**OsJ_32483 – Nucleic acid binding protein, Oryza sativa [A0A8J8YKK3]**

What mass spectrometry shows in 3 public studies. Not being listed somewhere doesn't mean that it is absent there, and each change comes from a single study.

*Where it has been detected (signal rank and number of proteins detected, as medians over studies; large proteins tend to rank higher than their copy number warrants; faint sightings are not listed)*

• cultured cells [#560 of 1900 (1 study)]
• leaf [#1700 of 7700 (2 studies, 1400 to 1900)]
• seed [#2100 of 6000 (1 study)]

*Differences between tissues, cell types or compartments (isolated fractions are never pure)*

• Oryza sativa | seed vs leaf | 1.6-fold lower (n=3)